Bos taurus Hydroxymethylglutaryl-CoA lyase, mitochondrial (HMGCL)

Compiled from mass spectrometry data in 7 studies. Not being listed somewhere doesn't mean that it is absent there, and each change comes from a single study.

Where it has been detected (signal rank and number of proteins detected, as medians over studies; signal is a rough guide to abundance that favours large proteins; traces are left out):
- rumen wall [no. 230 of 560 (1 study)]
- rumen epithelium [no. 550 of 3000 (1 study)]
- liver [no. 340 of 720 (1 study)]
- granulosa cells [no. 1100 of 4100 (1 study)]
- kidney [no. 1400 of 5200 (1 study)]
- anterior pituitary [no. 2000 of 3800 (1 study)]
- submandibular gland [no. 1900 of 3100 (1 study)]

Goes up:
- primary bovine myoblast lines derived from skeletal muscle and expanded in culture; conventional differentiation medium vs undifferentiated myoblasts in myoblast medium: 1.8× (n=2)